## UDP-glucose 6-dehydrogenase 5 (UGD5), Oryza sativa

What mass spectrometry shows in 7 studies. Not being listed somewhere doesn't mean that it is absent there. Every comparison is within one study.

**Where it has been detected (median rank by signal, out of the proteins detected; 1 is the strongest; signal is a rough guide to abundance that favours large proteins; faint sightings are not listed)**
- seedling	no. 150 of 4200 (1 study)
- shoot (Oryza sativa with Rhizoctonia solani)	no. 320 of 4300 (1 study)
- shoot	no. 330 of 4300 (1 study)
- leaf	no. 970 of 6200 (5 studies, 310 to 3800)
- leaf (Oryza sativa with Schizotetranychus oryzae)	no. 340 of 510 (1 study)
- seed	no. 1900 of 6000 (1 study)

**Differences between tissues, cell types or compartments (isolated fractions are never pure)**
- Oryza sativa | seed vs leaf | 2.2× lower (n=3)